# Gallus gallus RNA polymerase II-associated protein 3 (RPAP3)

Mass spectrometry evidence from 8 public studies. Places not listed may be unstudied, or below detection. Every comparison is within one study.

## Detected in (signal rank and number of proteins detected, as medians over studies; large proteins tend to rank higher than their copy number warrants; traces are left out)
midbrain	no. 1100 of 5800 (1 study)
DT40 cells	no. 1300 of 5100 (2 studies, 1000 to 1600)
DF-1 cells	no. 1800 of 2800 (1 study)
DF-1 cells (Gallus gallus with Infectious bursal disease virus)	no. 1800 of 2900 (1 study)
chondrogenic micromass culture	no. 2700 of 5900 (1 study)
bursa of Fabricius (Gallus gallus with Reticuloendotheliosis virus)	no. 2700 of 5600 (1 study)
liver	no. 3400 of 5300 (1 study)
brain	no. 4000 of 6300 (1 study)

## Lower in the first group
chondrogenic micromass cultures from chicken embryonic limb bud chondroprogenitor cells | day 15 vs day 1 of chondrogenic culture | 1.7× (n=3)
chondrogenic micromass cultures from chicken embryonic limb bud chondroprogenitor cells | day 6 vs day 1 of chondrogenic culture | 2.7× (n=3)